# artQ Arginine ABC transporter permease protein ArtQ, Escherichia coli [P0AE34]

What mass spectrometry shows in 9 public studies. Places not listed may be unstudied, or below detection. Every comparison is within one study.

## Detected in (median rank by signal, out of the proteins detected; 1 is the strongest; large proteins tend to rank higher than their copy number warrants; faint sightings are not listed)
* cultured cells: rank 1400 of 2300 (7 studies, 1400 to 1700)
* biofilm: rank 1700 of 2500 (1 study)

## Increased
* Escherichia coli K-12 cells; editing-deficient IleRS vs wild-type IleRS, both with clpB deletion and norvaline added: 1.6x (n=4)
* Escherichia coli K-12 cells; valine added vs no addition, editing-deficient IleRS with clpB deletion: 1.5x (n=4)
* Escherichia coli K-12 cells; norvaline added vs no addition, editing-deficient IleRS with clpB deletion: 2.5x (n=4)
* Escherichia coli K-12 cells; norvaline added vs no addition, editing-deficient IleRS: 1.8x (n=4)
* Escherichia coli ATCC 25922 grown to early stationary phase in Mueller-Hinton broth; nitroxoline-resistant mutant M7 vs wild type: 2.3x (n=4)